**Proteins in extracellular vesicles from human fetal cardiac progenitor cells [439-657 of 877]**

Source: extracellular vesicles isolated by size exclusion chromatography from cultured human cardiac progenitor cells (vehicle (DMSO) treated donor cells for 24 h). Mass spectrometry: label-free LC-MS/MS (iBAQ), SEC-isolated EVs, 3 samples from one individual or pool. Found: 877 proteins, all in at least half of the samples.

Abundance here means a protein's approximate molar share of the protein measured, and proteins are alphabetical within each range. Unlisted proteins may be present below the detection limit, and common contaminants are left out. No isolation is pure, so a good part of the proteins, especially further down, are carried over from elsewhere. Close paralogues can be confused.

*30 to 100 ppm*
• ACLY, ATP-citrate synthase [P53396] | annotated in: cytoplasm and cytosol
• ACO1, Cytoplasmic aconitate hydratase [P21399] | annotated in: cytoplasm and cytosol
• ACTN1, Alpha-actinin-1 [P12814] | annotated in: cytoplasm and cytoskeleton
• ACTR1A, Alpha-centractin [P61163] | annotated in: cytoplasm and cytoskeleton
• ACTR3, Actin-related protein 3 [P61158] | annotated in: cytoplasm and cytoskeleton
• ADGRE5, Adhesion G protein-coupled receptor E5 [P48960] | annotated in: cell membrane and secreted
• ADH5, Alcohol dehydrogenase class-3 [P11766] | annotated in: cytoplasm
• ALDOC, Fructose-bisphosphate aldolase C [P09972]
• ANGPTL4, Angiopoietin-related protein 4 [Q9BY76] | annotated in: secreted and extracellular space
• AP2B1, AP-2 complex subunit beta [P63010] | annotated in: cell membrane and membrane
• ARL8B, ADP-ribosylation factor-like protein 8B [Q9NVJ2] | annotated in: late endosome membrane and lysosome
• ARPC1B, Actin-related protein 2/3 complex subunit 1B [O15143] | annotated in: cytoplasm and cytoskeleton
• ARPC2, Actin-related protein 2/3 complex subunit 2 [O15144] | annotated in: cytoplasm and cytoskeleton
• ATIC, Bifunctional purine biosynthesis protein ATIC [P31939] | annotated in: cytoplasm and cytosol
• ATP2C1, Calcium-transporting ATPase type 2C member 1 [P98194] | annotated in: Golgi
• C3, Complement C3 [P01024] | annotated in: secreted and cell surface
• CAP1, Adenylyl cyclase-associated protein 1 [Q01518] | annotated in: cell membrane
• CAPN1, Calpain-1 catalytic subunit [P07384] | annotated in: cytoplasm and cell membrane
• CBX3, Chromobox protein homolog 3 [Q13185] | annotated in: nucleus
• CD109, CD109 antigen [Q6YHK3] | annotated in: cell membrane
• CHMP3, Charged multivesicular body protein 3 [Q9Y3E7] | annotated in: cytoplasm and cytosol
• COL18A1, Collagen alpha-1(XVIII) chain [P39060] | annotated in: secreted and extracellular space
• COLGALT1, Procollagen galactosyltransferase 1 [Q8NBJ5] | annotated in: endoplasmic reticulum
• COPA, Coatomer subunit alpha [P53621] | annotated in: cytoplasm and Golgi
• COPG1, Coatomer subunit gamma-1 [Q9Y678] | annotated in: cytoplasm and Golgi
• DNAJA1, DnaJ homolog subfamily A member 1 [P31689] | annotated in: membrane and cytoplasm
• DNASE1L1, Deoxyribonuclease-1-like 1 [P49184] | annotated in: endoplasmic reticulum
• DSG2, Desmoglein-2 [Q14126] | annotated in: cell membrane and cell junction
• DYNC1H1, Cytoplasmic dynein 1 heavy chain 1 [Q14204] | annotated in: cytoplasm and cytoskeleton
• DYNC1I2, Cytoplasmic dynein 1 intermediate chain 2 [Q13409] | annotated in: cytoplasm and cytoskeleton
• EBNA1BP2, Probable rRNA-processing protein EBP2 [Q99848] | annotated in: nucleus and nucleolus
• EEF1B2, Elongation factor 1-beta [P24534]
• EEF1D, Elongation factor 1-delta [P29692] | annotated in: nucleus
• EIF2S1, Eukaryotic translation initiation factor 2 subunit 1 [P05198] | annotated in: cytoplasm and stress granule
• EIF2S3/EIF2S3B, Eukaryotic translation initiation factor 2 subunit 3 [P41091] | annotated in: cytoplasm and cytosol
• EIF3B, Eukaryotic translation initiation factor 3 subunit B [P55884] | annotated in: cytoplasm and stress granule
• EPB41L2, Band 4.1-like protein 2 [O43491] | annotated in: cytoplasm and cytoskeleton
• EPB41L3, Band 4.1-like protein 3 [Q9Y2J2] | annotated in: cytoplasm and cytoskeleton
• EZR, Ezrin [P15311] | annotated in: apical cell membrane and cell projection
• F3, Tissue factor [P13726] | annotated in: membrane and secreted
• FASN, Fatty acid synthase [P49327] | annotated in: cytoplasm and melanosome
• FAT1, Protocadherin Fat 1 [Q14517] | annotated in: cell membrane and nucleus
• FBH1, F-box DNA helicase 1 [Q8NFZ0] | annotated in: nucleus and chromosome
• FERMT2, Fermitin family homolog 2 [Q96AC1] | annotated in: cytoplasm and cell cortex
• FERMT3, Fermitin family homolog 3 [Q86UX7] | annotated in: cell projection and podosome
• FMNL2, Formin-like protein 2 [Q96PY5] | annotated in: cytoplasm
• FTH1, Ferritin heavy chain [P02794] | annotated in: cytoplasm and lysosome
• G6PD, Glucose-6-phosphate 1-dehydrogenase [P11413] | annotated in: cytoplasm and cytosol
• GANAB, Neutral alpha-glucosidase AB [Q14697] | annotated in: endoplasmic reticulum and Golgi
• GARS1, Glycine--tRNA ligase [P41250] | annotated in: cytoplasm and cell projection
• GFPT1, Glutamine--fructose-6-phosphate aminotransferase [isomerizing] 1 [Q06210]
• GLRX3, Glutaredoxin-3 [O76003] | annotated in: cytoplasm and cytosol
• GNAI1, Guanine nucleotide-binding protein G(i) subunit alpha-1 [P63096] | annotated in: nucleus and cytoplasm
• GNAQ, Guanine nucleotide-binding protein G(q) subunit alpha [P50148] | annotated in: cell membrane and Golgi
• GPC1, Glypican-1 [P35052] | annotated in: cell membrane and endosome
• GPRC5C, G-protein coupled receptor family C group 5 member C [Q9NQ84] | annotated in: cell membrane and cytoplasmic vesicle membrane
• GRB2, Growth factor receptor-bound protein 2 [P62993] | annotated in: nucleus and cytoplasm
• HAPLN3, Hyaluronan and proteoglycan link protein 3 [Q96S86] | annotated in: secreted and extracellular space
• HHIP, Hedgehog-interacting protein [Q96QV1] | annotated in: cell membrane and secreted
• HLA-C, HLA class I histocompatibility antigen, C alpha chain [P10321] | annotated in: cell membrane and endoplasmic reticulum
• HNRNPK, Heterogeneous nuclear ribonucleoprotein K [P61978] | annotated in: cytoplasm and nucleus
• HSPA4, Heat shock 70 kDa protein 4 [P34932] | annotated in: cytoplasm
• HSPB1, Heat shock protein beta-1 [P04792] | annotated in: cytoplasm and nucleus
• HSPE1, 10 kDa heat shock protein, mitochondrial [P61604] | annotated in: mitochondrion
• IARS1, Isoleucine--tRNA ligase, cytoplasmic [P41252] | annotated in: cytoplasm and cytosol
• ICAM1, Intercellular adhesion molecule 1 [P05362] | annotated in: membrane
• ILF2, Interleukin enhancer-binding factor 2 [Q12905] | annotated in: nucleus and nucleolus
• ILK, Scaffold protein ILK [Q13418] | annotated in: cell junction and focal adhesion
• IQGAP1, Ras GTPase-activating-like protein IQGAP1 [P46940] | annotated in: cell membrane and nucleus
• ITGB3, Integrin beta-3 [P05106] | annotated in: cell membrane and cell projection
• JAK1, Tyrosine-protein kinase JAK1 [P23458] | annotated in: endomembrane system
• KIF5B, Kinesin-1 heavy chain [P33176] | annotated in: cytoplasm and cytoskeleton
• KPNB1, Importin subunit beta-1 [Q14974] | annotated in: cytoplasm and nucleus
• LAMP2, Lysosome-associated membrane glycoprotein 2 [P13473] | annotated in: lysosome and endosome membrane
• LIMS1/LIMS2, LIM and senescent cell antigen-like-containing domain protein 1 [P48059] | annotated in: cell junction and focal adhesion
• LMNA, Prelamin-A/C [P02545] | annotated in: nucleus and nucleoplasm
• LYN, Tyrosine-protein kinase Lyn [P07948] | annotated in: cell membrane and nucleus
• MAPRE2, Microtubule-associated protein RP/EB family member 2 [Q15555] | annotated in: cytoplasm and cytoskeleton
• MDH1, Malate dehydrogenase, cytoplasmic [P40925] | annotated in: cytoplasm and cytosol
• MTHFD1, C-1-tetrahydrofolate synthase, cytoplasmic [P11586] | annotated in: cytoplasm
• MYL9, Myosin regulatory light polypeptide 9 [P24844] | annotated in: cytoplasm and cytoskeleton
• MYO1C, Unconventional myosin-Ic [O00159] | annotated in: cytoplasm and nucleus
• MYO6, Unconventional myosin-VI [Q9UM54] | annotated in: Golgi and nucleus
• NAP1L1, Nucleosome assembly protein 1-like 1 [P55209] | annotated in: nucleus and melanosome
• NAPG, Gamma-soluble NSF attachment protein [Q99747] | annotated in: membrane and Golgi
• NCSTN, Nicastrin [Q92542] | annotated in: membrane and cytoplasmic vesicle membrane
• NEDD4, E3 ubiquitin-protein ligase NEDD4 [P46934] | annotated in: cytoplasm and nucleus
• NIBAN2, Protein Niban 2 [Q96TA1] | annotated in: cytoplasm and cytosol
• NOTCH2, Neurogenic locus notch homolog protein 2 [Q04721] | annotated in: cell membrane and nucleus
• NUMB, Protein numb homolog [P49757] | annotated in: cell membrane and endosome membrane
• P4HA1, Prolyl 4-hydroxylase subunit alpha-1 [P13674] | annotated in: endoplasmic reticulum
• PARK7, Parkinson disease protein 7 [Q99497] | annotated in: cell membrane and cytoplasm
• PARP4, Protein mono-ADP-ribosyltransferase PARP4 [Q9UKK3] | annotated in: cytoplasm and nucleus
• PARVB, Beta-parvin [Q9HBI1] | annotated in: cell junction and focal adhesion
• PCBP2, Poly(rC)-binding protein 2 [Q15366] | annotated in: nucleus and cytoplasm
• PDCD10, Programmed cell death protein 10 [Q9BUL8] | annotated in: cytoplasm and Golgi
• PDIA3, Protein disulfide-isomerase A3 [P30101] | annotated in: endoplasmic reticulum and melanosome
• PECAM1, Platelet endothelial cell adhesion molecule [P16284] | annotated in: cell membrane and membrane raft
• PGD, 6-phosphogluconate dehydrogenase, decarboxylating [P52209] | annotated in: cytoplasm
• PGM1, Phosphoglucomutase-1 [P36871] | annotated in: cytoplasm
• PLAU, Urokinase-type plasminogen activator [P00749] | annotated in: secreted
• PLOD3, Multifunctional procollagen lysine hydroxylase and glycosyltransferase LH3 [O60568] | annotated in: rough endoplasmic reticulum and endoplasmic reticulum
• PLXNA1, Plexin-A1 [Q9UIW2] | annotated in: cell membrane
• PPP2R2A, Serine/threonine-protein phosphatase 2A 55 kDa regulatory subunit B alpha isoform [P63151]
• PRMT1, Protein arginine N-methyltransferase 1 [Q99873] | annotated in: nucleus and nucleoplasm
• PRMT5, Protein arginine N-methyltransferase 5 [O14744] | annotated in: cytoplasm and nucleus
• PSEN1, Presenilin-1 [P49768] | annotated in: endoplasmic reticulum and Golgi
• PSMA3, Proteasome subunit alpha type-3 [P25788] | annotated in: cytoplasm and nucleus
• PSMB1, Proteasome subunit beta type-1 [P20618] | annotated in: cytoplasm and nucleus
• PSMC2, 26S proteasome regulatory subunit 7 [P35998] | annotated in: cytoplasm
• PSMC3, 26S proteasome regulatory subunit 6A [P17980] | annotated in: cytoplasm and nucleus
• PSMC4, 26S proteasome regulatory subunit 6B [P43686] | annotated in: cytoplasm and nucleus
• PSMC5, 26S proteasome regulatory subunit 8 [P62195] | annotated in: cytoplasm and nucleus
• PSMD1, 26S proteasome non-ATPase regulatory subunit 1 [Q99460]
• PSMD11, 26S proteasome non-ATPase regulatory subunit 11 [O00231] | annotated in: nucleus and cytoplasm
• PSMD12, 26S proteasome non-ATPase regulatory subunit 12 [O00232]
• PSMD14, 26S proteasome non-ATPase regulatory subunit 14 [O00487]
• PSMD3, 26S proteasome non-ATPase regulatory subunit 3 [O43242]
• PVR, Poliovirus receptor [P15151] | annotated in: cell membrane and secreted
• QSOX1, Sulfhydryl oxidase 1 [O00391] | annotated in: Golgi and secreted
• RAB32, Ras-related protein Rab-32 [Q13637] | annotated in: mitochondrion and cytoplasmic vesicle
• RELN, Reelin [P78509] | annotated in: secreted and extracellular space
• RNH1, Ribonuclease inhibitor [P13489] | annotated in: cytoplasm and nucleus
• RPL30, Large ribosomal subunit protein eL30 [P62888] | annotated in: cytoplasm
• RPS10/RPS10P5, Small ribosomal subunit protein eS10 [P46783] | annotated in: cytoplasm and nucleus
• RPS12, Small ribosomal subunit protein eS12 [P25398] | annotated in: cytoplasm and nucleus
• RPS15A, Small ribosomal subunit protein uS8 [P62244] | annotated in: cytoplasm and nucleus
• RPS28, Small ribosomal subunit protein eS28 [P62857] | annotated in: cytoplasm and cytosol
• RPS7, Small ribosomal subunit protein eS7 [P62081] | annotated in: cytoplasm and cytoskeleton
• RRBP1, Ribosome-binding protein 1 [Q9P2E9] | annotated in: endoplasmic reticulum
• RSU1, Ras suppressor protein 1 [Q15404]
• RTCB, RNA-splicing ligase RtcB homolog [Q9Y3I0] | annotated in: nucleus and cytoplasm
• RUVBL1, RuvB-like 1 [Q9Y265] | annotated in: nucleus and nucleoplasm
• RUVBL2, RuvB-like 2 [Q9Y230] | annotated in: nucleus and nucleoplasm
• SCARB1, Scavenger receptor class B member 1 [Q8WTV0] | annotated in: cell membrane and membrane
• SEMA3C, Semaphorin-3C [Q99985] | annotated in: secreted
• SH3BP4, SH3 domain-binding protein 4 [Q9P0V3] | annotated in: membrane and clathrin-coated pit
• SLC12A2, Solute carrier family 12 member 2 [P55011] | annotated in: basolateral cell membrane
• SRGAP2, SLIT-ROBO Rho GTPase-activating protein 2 [O75044] | annotated in: cell membrane and cell projection
• SRSF2, Serine/arginine-rich splicing factor 2 [Q01130] | annotated in: nucleus and nucleoplasm
• SRSF3, Serine/arginine-rich splicing factor 3 [P84103] | annotated in: nucleus and cytoplasm
• SRSF5, Serine/arginine-rich splicing factor 5 [Q13243] | annotated in: nucleus
• SRSF7, Serine/arginine-rich splicing factor 7 [Q16629] | annotated in: nucleus and cytoplasm
• STAM2, Signal transducing adapter molecule 2 [O75886] | annotated in: cytoplasm and early endosome membrane
• STIP1, Stress-induced-phosphoprotein 1 [P31948] | annotated in: cytoplasm and nucleus
• STMN1, Stathmin [P16949] | annotated in: cytoplasm and cytoskeleton
• STRAP, Serine-threonine kinase receptor-associated protein [Q9Y3F4] | annotated in: cytoplasm and nucleus
• STX4, Syntaxin-4 [Q12846] | annotated in: cell membrane and cell projection
• SUB1, Activated RNA polymerase II transcriptional coactivator p15 [P53999] | annotated in: nucleus
• SULF2, Extracellular sulfatase Sulf-2 [Q8IWU5] | annotated in: endoplasmic reticulum and Golgi
• SYNCRIP, Heterogeneous nuclear ribonucleoprotein Q [O60506] | annotated in: cytoplasm and microsome
• TAGLN2, Transgelin-2 [P37802]
• TAOK3, Serine/threonine-protein kinase TAO3 [Q9H2K8] | annotated in: cytoplasm and cell membrane
• TNFRSF10B, Tumor necrosis factor receptor superfamily member 10B [O14763] | annotated in: membrane
• TNPO1, Transportin-1 [Q92973] | annotated in: cytoplasm and nucleus
• TOM1L1, TOM1-like protein 1 [O75674] | annotated in: Golgi and endosome membrane
• TOP1, DNA topoisomerase 1 [P11387] | annotated in: nucleus and nucleolus
• TPM3, Tropomyosin alpha-3 chain [P06753] | annotated in: cytoplasm and cytoskeleton
• TTYH2, Protein tweety homolog 2 [Q9BSA4] | annotated in: cell membrane
• UBA1, Ubiquitin-like modifier-activating enzyme 1 [P22314] | annotated in: cytoplasm and mitochondrion
• VANGL1, Vang-like protein 1 [Q8TAA9] | annotated in: cell membrane
• VCP, Transitional endoplasmic reticulum ATPase [P55072] | annotated in: cytoplasm and cytosol
• VPS29, Vacuolar protein sorting-associated protein 29 [Q9UBQ0] | annotated in: cytoplasm and membrane
• VPS37B, Vacuolar protein sorting-associated protein 37B [Q9H9H4] | annotated in: late endosome membrane
• VWF, von Willebrand factor [P04275] | annotated in: secreted and extracellular space
• YARS1, Tyrosine--tRNA ligase, cytoplasmic [P54577] | annotated in: cytoplasm and nucleus
• ZDHHC20, Palmitoyltransferase ZDHHC20 [Q5W0Z9] | annotated in: Golgi and cell membrane
• ZYX, Zyxin [Q15942] | annotated in: cytoplasm and cytoskeleton

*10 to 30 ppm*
• ABCA1, Phospholipid-transporting ATPase ABCA1 [O95477] | annotated in: cell membrane and endosome
• ACOT7, Cytosolic acyl coenzyme A thioester hydrolase [O00154] | annotated in: cytoplasm and cytosol
• ARL8A, ADP-ribosylation factor-like protein 8A [Q96BM9] | annotated in: late endosome membrane and lysosome
• ATP6V0D1, V-type proton ATPase subunit d 1 [P61421] | annotated in: membrane and lysosome
• BCAM, Basal cell adhesion molecule [P50895] | annotated in: cell membrane
• BMP1, Bone morphogenetic protein 1 [P13497] | annotated in: Golgi and secreted
• CALR, Calreticulin [P27797] | annotated in: endoplasmic reticulum and cytoplasm
• CANX, Calnexin [P27824] | annotated in: endoplasmic reticulum and mitochondrion
• CAPN2, Calpain-2 catalytic subunit [P17655] | annotated in: cytoplasm and cell membrane
• CBR1, Carbonyl reductase [NADPH] 1 [P16152] | annotated in: cytoplasm
• CHP1, Calcineurin B homologous protein 1 [Q99653] | annotated in: nucleus and cytoplasm
• CSNK2A1/CSNK2A3, Casein kinase II subunit alpha [P68400] | annotated in: nucleus
• CSTB, Cystatin-B [P04080] | annotated in: cytoplasm and nucleus
• CTSD, Cathepsin D [P07339] | annotated in: lysosome and melanosome
• CYRIB, CYFIP-related Rac1 interactor B [Q9NUQ9] | annotated in: membrane and mitochondrion
• DDX5, Probable ATP-dependent RNA helicase DDX5 [P17844] | annotated in: nucleus and nucleolus
• DEK, Protein DEK [P35659] | annotated in: nucleus
• DLG1, Disks large homolog 1 [Q12959] | annotated in: cell membrane and basolateral cell membrane
• DPYSL3, Dihydropyrimidinase-related protein 3 [Q14195] | annotated in: cytoplasm and cell projection
• EIF2S2, Eukaryotic translation initiation factor 2 subunit 2 [P20042] | annotated in: cytoplasm and cytosol
• EIF3L, Eukaryotic translation initiation factor 3 subunit L [Q9Y262] | annotated in: cytoplasm
• ELP1, Elongator complex protein 1 [O95163] | annotated in: cytoplasm and nucleus
• EPCAM, Epithelial cell adhesion molecule [P16422] | annotated in: lateral cell membrane and cell junction
• EPRS1, Bifunctional glutamate/proline--tRNA ligase [P07814] | annotated in: cytoplasm and cytosol
• GFPT2, Glutamine--fructose-6-phosphate aminotransferase [isomerizing] 2 [O94808]
• GNA13, Guanine nucleotide-binding protein subunit alpha-13 [Q14344] | annotated in: cell membrane and melanosome
• GPI, Glucose-6-phosphate isomerase [P06744] | annotated in: cytoplasm and secreted
• HNRNPM, Heterogeneous nuclear ribonucleoprotein M [P52272] | annotated in: nucleus and nucleolus
• ITGA6, Integrin alpha-6 [P23229] | annotated in: cell membrane
• LANCL1, Glutathione S-transferase LANCL1 [O43813] | annotated in: cytoplasm and cell membrane
• MTA2, Metastasis-associated protein MTA2 [O94776] | annotated in: nucleus
• OAT, Ornithine aminotransferase, mitochondrial [P04181] | annotated in: mitochondrion
• P4HA2, Prolyl 4-hydroxylase subunit alpha-2 [O15460] | annotated in: endoplasmic reticulum
• PLS3, Plastin-3 [P13797] | annotated in: cytoplasm
• PPA1, Inorganic pyrophosphatase [Q15181] | annotated in: cytoplasm
• PYGB, Glycogen phosphorylase, brain form [P11216]
• RAB23, Ras-related protein Rab-23 [Q9ULC3] | annotated in: cell membrane and cytoplasm
• RAD23B, UV excision repair protein RAD23 homolog B [P54727] | annotated in: nucleus and cytoplasm
• RP2, Protein XRP2 [O75695] | annotated in: cell membrane and cell projection
• RPS5, Small ribosomal subunit protein uS7 [P46782] | annotated in: cytoplasm and nucleus
• SDF4, 45 kDa calcium-binding protein [Q9BRK5] | annotated in: Golgi and cytoplasm
• SEPTIN9, Septin-9 [Q9UHD8] | annotated in: cytoplasm and cytoskeleton
• SRSF6/SRSF4, Serine/arginine-rich splicing factor 6 [Q13247] | annotated in: nucleus
• TJP1, Tight junction protein 1 [Q07157] | annotated in: cell membrane and cell junction
• TKT, Transketolase [P29401]
• TRIM25, E3 ubiquitin/ISG15 ligase TRIM25 [Q14258] | annotated in: cytoplasm and stress granule
• USP14, Ubiquitin carboxyl-terminal hydrolase 14 [P54578] | annotated in: cytoplasm and cell membrane
• VPS35, Vacuolar protein sorting-associated protein 35 [Q96QK1] | annotated in: cytoplasm and membrane
• VPS4A, Vacuolar protein sorting-associated protein 4A [Q9UN37] | annotated in: late endosome membrane and midbody
• VPS4B, Vacuolar protein sorting-associated protein 4B [O75351] | annotated in: late endosome membrane
• YKT6, Synaptobrevin homolog YKT6 [O15498] | annotated in: cytoplasm and cytosol